# Felis catus RPL23 – Large ribosomal subunit protein uL14

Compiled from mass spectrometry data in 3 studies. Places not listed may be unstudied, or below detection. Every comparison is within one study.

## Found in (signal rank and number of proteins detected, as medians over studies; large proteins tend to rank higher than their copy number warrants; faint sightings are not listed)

  skeletal muscle; rank 500 of 2100 (1 study)
  oocytes; rank 720 of 3200 (1 study)
  connective tissue; rank 570 of 1800 (1 study)
  renal medulla; rank 1000 of 2400 (1 study)
  renal cortex; rank 1200 of 2600 (1 study)